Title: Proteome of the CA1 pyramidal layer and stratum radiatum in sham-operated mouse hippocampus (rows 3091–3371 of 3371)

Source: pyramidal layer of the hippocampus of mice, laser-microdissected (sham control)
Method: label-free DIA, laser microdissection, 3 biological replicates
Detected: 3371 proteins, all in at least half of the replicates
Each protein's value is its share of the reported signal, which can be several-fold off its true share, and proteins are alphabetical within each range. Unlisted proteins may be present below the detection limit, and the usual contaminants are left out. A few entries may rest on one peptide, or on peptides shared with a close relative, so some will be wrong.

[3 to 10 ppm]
Abraxas2 (BRISC complex subunit Abraxas 2); Acot11 (Acyl-coenzyme A thioesterase 11); Ago2 (Protein argonaute-2); Agpat4 (1-acyl-sn-glycerol-3-phosphate acyltransferase delta); Aida (Axin interactor, dorsalization-associated protein); Akap8 (A-kinase anchor protein 8); Akt1s1 (Proline-rich AKT1 substrate 1); Amdhd2 (N-acetylglucosamine-6-phosphate deacetylase); Apbb1ip (Amyloid beta A4 precursor protein-binding family B member 1-interacting protein); Arfip1 (Arfaptin-1); Armcx3 (Armadillo repeat-containing X-linked protein 3); Asl (Argininosuccinate lyase); Atg2b (Autophagy-related protein 2 homolog B).
Atg4c (Cysteine protease ATG4C); Atg9a (Autophagy-related protein 9A); Atrx (Transcriptional regulator ATRX); Bcam (Basal cell adhesion molecule); Bcar1 (Breast cancer anti-estrogen resistance protein 1); Bmpr2 (Bone morphogenetic protein receptor type-2); Btf3 (Transcription factor BTF3); Calb2 (Calretinin); Capn7 (Calpain-7); Ccdc88a (Girdin); Cd82 (CD82 antigen); Cdh9 (Cadherin-9); Clstn1 (Calsyntenin-1).
Cnih2 (Protein cornichon homolog 2); Commd1 (COMM domain-containing protein 1); Cpsf3 (Cleavage and polyadenylation specificity factor subunit 3); Cryab (Alpha-crystallin B chain); Dgke (Diacylglycerol kinase epsilon); Dhdh (Trans-1,2-dihydrobenzene-1,2-diol dehydrogenase); Dhrs4 (Dehydrogenase/reductase SDR family member 4); Dis3l2 (DIS3-like exonuclease 2); Dock7 (Dedicator of cytokinesis protein 7); Dus3l (tRNA-dihydrouridine(47) synthase [NAD(P)(+)]-like); Eci1 (Enoyl-CoA delta isomerase 1, mitochondrial); Ehbp1 (EH domain-binding protein 1); Eif2a (Eukaryotic translation initiation factor 2A).
Eif2s2 (Eukaryotic translation initiation factor 2 subunit 2); Elp5 (Elongator complex protein 5); Enpp5 (Ectonucleotide pyrophosphatase/phosphodiesterase family member 5); Ergic3 (Endoplasmic reticulum-Golgi intermediate compartment protein 3); Esyt2 (Extended synaptotagmin-2); Fahd1 (Oxaloacetate tautomerase FAHD1, mitochondrial); Fmn2 (Formin-2); Fundc2 (FUN14 domain-containing protein 2); Gga3 (ADP-ribosylation factor-binding protein GGA3); Gm2a (Ganglioside GM2 activator); Golga2 (Golgin subfamily A member 2); Gpc4 (Glypican-4); Grcc10 (Protein C10).
Grip1 (Glutamate receptor-interacting protein 1); Gsdme (Gasdermin-E); Hace1 (E3 ubiquitin-protein ligase HACE1); Hapln2 (Hyaluronan and proteoglycan link protein 2); Hivep2 (Transcription factor HIVEP2); Igbp1 (Immunoglobulin-binding protein 1); Igf2r (Cation-independent mannose-6-phosphate receptor); Impdh1 (Inosine-5'-monophosphate dehydrogenase 1); Itgb1 (Integrin beta-1); Itgb2 (Integrin beta-2); Itm2c (Integral membrane protein 2C); Josd2 (Josephin-2); Kctd10 (BTB/POZ domain-containing adapter for CUL3-mediated RhoA degradation protein 3).
Kifc2 (Kinesin-like protein KIFC2); Letmd1 (LETM1 domain-containing protein 1); Lingo3 (Leucine-rich repeat and immunoglobulin-like domain-containing nogo receptor-interacting protein 3); Lrp1b (Low-density lipoprotein receptor-related protein 1B); Luc7l3 (Luc7-like protein 3); Lyrm7 (Complex III assembly factor LYRM7); Lzic (Protein LZIC); Map2k7 (Dual specificity mitogen-activated protein kinase kinase 7); Matk (Megakaryocyte-associated tyrosine-protein kinase); Mcf2l (Guanine nucleotide exchange factor DBS); Meak7 (MTOR-associated protein MEAK7); Mms19 (MMS19 nucleotide excision repair protein homolog); Mpp1 (55 kDa erythrocyte membrane protein).
Mrpl11 (Large ribosomal subunit protein uL11m); Mrpl23 (Large ribosomal subunit protein uL23m); Mrpl41 (Large ribosomal subunit protein mL41); Mrpl49 (Large ribosomal subunit protein mL49); Mrps11 (Small ribosomal subunit protein uS11m); Mrps15 (Small ribosomal subunit protein uS15m); Mrps9 (Small ribosomal subunit protein uS9m); Mt2 (Metallothionein-2); Mtap (S-methyl-5'-thioadenosine phosphorylase); Mvb12b (Multivesicular body subunit 12B); Mycbp2 (E3 ubiquitin-protein ligase MYCBP2); Naa30 (N-alpha-acetyltransferase 30); Necap2 (Adaptin ear-binding coat-associated protein 2).
Nectin1 (Nectin-1); Nid2 (Nidogen-2); Nufip2 (FMR1-interacting protein NUFIP2); Osbpl9 (Oxysterol-binding protein-related protein 9); P2ry12 (P2Y purinoceptor 12); Padi2 (Protein-arginine deiminase type-2); Paxbp1 (PAX3- and PAX7-binding protein 1); Pcif1 (mRNA (2'-O-methyladenosine-N(6)-)-methyltransferase); Pex11b (Peroxisomal membrane protein 11B); Pex14 (Peroxisomal membrane protein PEX14); Pld2 (Phospholipase D2); Plrg1 (Pleiotropic regulator 1); Plxna2 (Plexin-A2).
Polr2b (DNA-directed RNA polymerase II subunit RPB2); Pomgnt2 (Protein O-linked-mannose beta-1,4-N-acetylglucosaminyltransferase 2); Ppm1l (Protein phosphatase 1L); Prkab2 (5'-AMP-activated protein kinase subunit beta-2); Prkaca (cAMP-dependent protein kinase catalytic subunit alpha); Prkcz/Prkci (Protein kinase C zeta type); Prpsap1 (Phosphoribosyl pyrophosphate synthase-associated protein 1); Prrt3 (Proline-rich transmembrane protein 3); Psmg2 (Proteasome assembly chaperone 2); Ptbp3 (Polypyrimidine tract-binding protein 3); Ptprn2 (Receptor-type tyrosine-protein phosphatase N2); Q8C3W1 (Uncharacterized protein C1orf198 homolog); Ralbp1 (RalA-binding protein 1).
Rbp1 (Retinol-binding protein 1); Rc3h2/Rc3h1 (Roquin-2); Rnf31 (E3 ubiquitin-protein ligase RNF31); Rpap3 (RNA polymerase II-associated protein 3); Sacs (Sacsin); Sdhd (Succinate dehydrogenase [ubiquinone] cytochrome b small subunit, mitochondrial); Sec62 (Translocation protein SEC62); Serpina3k (Serine protease inhibitor A3K); Slc14a1 (Urea transporter 1); Slc25a20 (Mitochondrial carnitine/acylcarnitine carrier protein); Slc39a10 (Zinc transporter ZIP10); Slc6a1 (Sodium- and chloride-dependent GABA transporter 1); Smchd1 (Structural maintenance of chromosomes flexible hinge domain-containing protein 1).
Smcr8 (Guanine nucleotide exchange protein SMCR8); Spg7 (Mitochondrial inner membrane m-AAA protease component paraplegin); Sqstm1 (Sequestosome-1); Sst (Somatostatin); Ssu72 (RNA polymerase II subunit A C-terminal domain phosphatase SSU72); Stk38l (Serine/threonine-protein kinase 38-like); Suclg2 (Succinate--CoA ligase [GDP-forming] subunit beta, mitochondrial); Tab1 (TGF-beta-activated kinase 1 and MAP3K7-binding protein 1); Taok2 (Serine/threonine-protein kinase TAO2); Tbc1d13 (TBC1 domain family member 13); Tenm4 (Teneurin-4); Thbs4 (Thrombospondin-4); Thnsl1 (Threonine synthase-like 1).
Thoc6 (THO complex subunit 6 homolog); Thsd7a (Thrombospondin type-1 domain-containing protein 7A); Timm8a2/Timm8a1 (Putative mitochondrial import inner membrane translocase subunit Tim8 A-B); Tiprl (TIP41-like protein); Tmem121b (Transmembrane protein 121B); Tmem143 (Transmembrane protein 143); Tmem245 (Transmembrane protein 245); Tmem43 (Transmembrane protein 43); Tmem70 (Transmembrane protein 70, mitochondrial); Tph2 (Tryptophan 5-hydroxylase 2); Tspan2 (Tetraspanin-2); Ttbk1 (Tau-tubulin kinase 1); Ttc19 (Tetratricopeptide repeat protein 19, mitochondrial).
Ube2v2 (Ubiquitin-conjugating enzyme E2 variant 2); Ube4a (Ubiquitin conjugation factor E4 A); Uchl3 (Ubiquitin carboxyl-terminal hydrolase isozyme L3); Unc5c (Netrin receptor UNC5C); Usp19 (Ubiquitin carboxyl-terminal hydrolase 19); Usp24 (Ubiquitin carboxyl-terminal hydrolase 24); Vma12 (Vacuolar ATPase assembly protein VMA12); Vps13a (Intermembrane lipid transfer protein VPS13A); Wdfy3 (WD repeat and FYVE domain-containing protein 3); Ybx1 (Y-box-binding protein 1); Zc3h15 (Zinc finger CCCH domain-containing protein 15); Zmpste24 (CAAX prenyl protease 1 homolog).

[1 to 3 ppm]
Acsf3 (Malonate--CoA ligase ACSF3, mitochondrial); Adora1 (Adenosine receptor A1); Ankh (Mineralization regulator ANKH); Anpep (Aminopeptidase N); Aspscr1 (Tether containing UBX domain for GLUT4); Cav1 (Caveolin-1); Ccdc47 (PAT complex subunit CCDC47); Cd2bp2 (CD2 antigen cytoplasmic tail-binding protein 2); Cnot11 (CCR4-NOT transcription complex subunit 11); Coq5 (2-methoxy-6-polyprenyl-1,4-benzoquinol methylase, mitochondrial); Coro2a (Coronin-2A); Cpt2 (Carnitine O-palmitoyltransferase 2, mitochondrial); Crppa (D-ribitol-5-phosphate cytidylyltransferase); Csmd1 (CUB and sushi domain-containing protein 1); Cspg4 (Chondroitin sulfate proteoglycan 4); Ctu2 (Cytoplasmic tRNA 2-thiolation protein 2); Cyp7b1 (Cytochrome P450 7B1); Ddx3y (ATP-dependent RNA helicase DDX3Y); Ddx50 (ATP-dependent RNA helicase DDX50); Dennd1a (DENN domain-containing protein 1A); Dpp7 (Dipeptidyl peptidase 2); Dst (Dystonin); Epg5 (Ectopic P granules protein 5 homolog); Ephb1 (Ephrin type-B receptor 1); Fhl1 (Four and a half LIM domains protein 1); Fkbp15 (FK506-binding protein 15); Flii (Protein flightless-1 homolog); Fuom (Fucose mutarotase); Gabra4 (Gamma-aminobutyric acid receptor subunit alpha-4).
Gltp (Glycolipid transfer protein); Hdac11 (Histone deacetylase 11); Heatr5b (HEAT repeat-containing protein 5B); Lactb (Serine beta-lactamase-like protein LACTB, mitochondrial); Lama2 (Laminin subunit alpha-2); Lclat1 (Lysocardiolipin acyltransferase 1); Map3k5 (Mitogen-activated protein kinase kinase kinase 5); Mdga2 (MAM domain-containing glycosylphosphatidylinositol anchor protein 2); Mindy2 (Ubiquitin carboxyl-terminal hydrolase MINDY-2); Mmaa (Methylmalonic aciduria type A homolog, mitochondrial); Mocs3 (Adenylyltransferase and sulfurtransferase MOCS3); Mrpl1 (Large ribosomal subunit protein uL1m); Mrps2 (Small ribosomal subunit protein uS2m); Ndrg1 (Protein NDRG1); Ndufa11 (NADH dehydrogenase [ubiquinone] 1 alpha subcomplex subunit 11); Ndufaf4 (NADH dehydrogenase [ubiquinone] 1 alpha subcomplex assembly factor 4); Nhlrc2 (NHL repeat-containing protein 2); Nme3 (Nucleoside diphosphate kinase 3); Nme7 (Nucleoside diphosphate kinase homolog 7); Orai2 (Protein orai-2); Pdcd4 (Programmed cell death protein 4); Pdcl (Phosducin-like protein); Pik3c3 (Phosphatidylinositol 3-kinase catalytic subunit type 3); Pitrm1 (Presequence protease, mitochondrial); Ppp1r14c (Protein phosphatase 1 regulatory subunit 14C); Ppp1r3f (Protein phosphatase 1 regulatory subunit 3F); Prp4k (Serine/threonine-protein kinase PRP4 homolog); Prpf4 (U4/U6 small nuclear ribonucleoprotein Prp4); Ptp4a1 (Protein tyrosine phosphatase type IVA 1).
Ptprn (Receptor-type tyrosine-protein phosphatase-like N); Rab27a (Ras-related protein Rab-27A); Ranbp9 (Ran-binding protein 9); Rhot2 (Mitochondrial Rho GTPase 2); S100a1 (Protein S100-A1); Scamp2 (Secretory carrier-associated membrane protein 2); Sco2 (Protein SCO2 homolog, mitochondrial); Slc23a2 (Solute carrier family 23 member 2); Smarca4 (SWI/SNF-related matrix-associated actin-dependent regulator of chromatin subfamily A member 4); Sphk2 (Sphingosine kinase 2); Sqor (Sulfide:quinone oxidoreductase, mitochondrial); Strn3 (Striatin-3); Tafa2 (Chemokine-like protein TAFA-2); Tomm22 (Mitochondrial import receptor subunit TOM22 homolog); Tsc1 (Hamartin); Txnrd2 (Thioredoxin reductase 2, mitochondrial); Ubash3b (Ubiquitin-associated and SH3 domain-containing protein B); Uprt (Uracil phosphoribosyltransferase homolog); Vps26c (Vacuolar protein sorting-associated protein 26C); Wrnip1 (ATPase WRNIP1); Wwox (WW domain-containing oxidoreductase); Xpo6 (Exportin-6); Zfyve1 (Zinc finger FYVE domain-containing protein 1).

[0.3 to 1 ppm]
Castor2/Castor1 (Cytosolic arginine sensor for mTORC1 subunit 2); Cntn3 (Contactin-3); Hccs (Holocytochrome c-type synthase); Jmy (Junction-mediating and -regulatory protein); Klhl26 (Kelch-like protein 26); Maea (E3 ubiquitin-protein transferase MAEA); Mast1 (Microtubule-associated serine/threonine-protein kinase 1); Mprip (Myosin phosphatase Rho-interacting protein); Ncbp1 (Nuclear cap-binding protein subunit 1); Odr4 (Protein odr-4 homolog); Ppp1r3g (Protein phosphatase 1 regulatory subunit 3G); Ppp6r1 (Serine/threonine-protein phosphatase 6 regulatory subunit 1); Rcn2 (Reticulocalbin-2); Retreg3 (Reticulophagy regulator 3); Rgs12 (Regulator of G-protein signaling 12); Rmnd5a (E3 ubiquitin-protein ligase RMND5A); Rnf126 (E3 ubiquitin-protein ligase RNF126); Sash1 (SAM and SH3 domain-containing protein 1); Seh1l (Nucleoporin SEH1); Slc4a7 (Sodium bicarbonate cotransporter 3); Tbc1d9b (TBC1 domain family member 9B); Wwp2 (NEDD4-like E3 ubiquitin-protein ligase WWP2).

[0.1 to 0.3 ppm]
Rras2 (Ras-related protein R-Ras2).

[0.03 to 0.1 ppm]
Cutc (Copper homeostasis protein cutC homolog); Elac2 (Zinc phosphodiesterase ELAC protein 2); Faf2 (FAS-associated factor 2); Gmpr (GMP reductase 1); Ik (Protein Red); Pfdn6 (Prefoldin subunit 6); Snx16 (Sorting nexin-16); Stard7 (StAR-related lipid transfer protein 7, mitochondrial).

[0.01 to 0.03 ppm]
Cntnap4 (Contactin-associated protein-like 4).